Title: Wipi2 WD repeat domain phosphoinositide-interacting protein 2, Rattus norvegicus

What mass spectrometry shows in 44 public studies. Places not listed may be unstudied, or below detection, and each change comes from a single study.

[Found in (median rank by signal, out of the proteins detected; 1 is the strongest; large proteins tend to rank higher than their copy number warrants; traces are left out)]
• heart primordium: #1400 of 7200 (1 study)
• lateral septum: #1400 of 3800 (1 study)
• cerebellar white matter: #1700 of 4900 (1 study)
• nucleus accumbens: #1800 of 5900 (2 studies, 1400 to 2200)
• primitive heart tube: #2100 of 7100 (1 study)
• INS-1 832/13 cells: #1400 of 3200 (1 study)
• PC12 cells: #1200 of 1900 (1 study)
• hippocampus: #1900 of 4800 (7 studies, 1600 to 2600)
• brain: #1600 of 3300 (5 studies, 1400 to 3500)
• trigeminal ganglion: #2000 of 4800 (1 study)
• medial amygdala: #1900 of 4500 (1 study)
• frontal cortex: #2200 of 5800 (2 studies, 1100 to 3300)
• cerebellum molecular layer: #2200 of 5100 (1 study)
• liver: #1900 of 3600 (4 studies, 1400 to 2800)
• testis: #1700 of 2900 (3 studies, 1300 to 2100)
• INS-1E cells: #3400 of 10000 (1 study)
• NR8383 cells: #2700 of 6000 (1 study)
• spinal cord: #2900 of 6200 (3 studies, 1900 to 3300)
• cultured neuronal cells: #2900 of 6300 (1 study)
• medial prefrontal cortex: #2500 of 4500 (1 study)
• neurointermediate lobe of pituitary: #3300 of 7400 (2 studies, 3000 to 3500)
• prostate: #2500 of 3900 (1 study)
• heart: #3000 of 5500 (4 studies, 2700 to 3400)
• submandibular gland: #2900 of 4700 (1 study)
• INS-1 cells: #3100 of 4600 (1 study)
• cardiomyocytes: #3500 of 5500 (1 study)
• bone marrow mesenchymal stromal cells: #4100 of 7300 (1 study)
• kidney: #4000 of 6500 (2 studies, 3500 to 4500)
• right atrium: #3800 of 5700 (1 study)
• left atrium: #3900 of 5600 (1 study)

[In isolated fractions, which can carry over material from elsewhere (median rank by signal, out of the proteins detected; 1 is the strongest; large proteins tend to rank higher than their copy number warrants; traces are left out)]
• frontal cortex, synaptosomes: #1400 of 6700 (1 study)

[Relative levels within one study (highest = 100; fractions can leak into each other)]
• testis 100, skeletal muscle 51, kidney 40, lung 34
• fractions of INS-1E cells: cytoplasm 100, whole 51, membranes 16, nucleus 12

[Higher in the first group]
• angiotumoroids of primary rat breast tumor cells co-cultured with adipose-derived microvascular fragments in low-attachment culture vs spheroids of primary rat breast tumor cells grown in low-attachment culture; angiotumoroid (tumor cells plus microvascular fragments) vs tumor cell spheroid: 1.5x (n=4)
• membrane-enriched fraction of rat L6 myoblast cell line differentiated into myotubes; 3 days of differentiation vs undifferentiated myoblasts: 1.4x (n=3)
• membrane-enriched fraction of rat L6 myoblast cell line differentiated into myotubes; 7-day myotubes vs undifferentiated myoblasts: 1.8x (n=3)

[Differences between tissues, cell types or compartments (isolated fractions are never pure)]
• Rattus norvegicus INS-1E cells; membrane fraction vs total lysate: 3.5x lower (n=3)
• Rattus norvegicus INS-1E cells; nucleus vs total lysate: 4.3x lower (n=3)
• Rattus norvegicus; testis vs liver, both fresh frozen: 1.5x higher (n=4)
• Rattus norvegicus; testis vs kidney: 2.5x higher (n=4)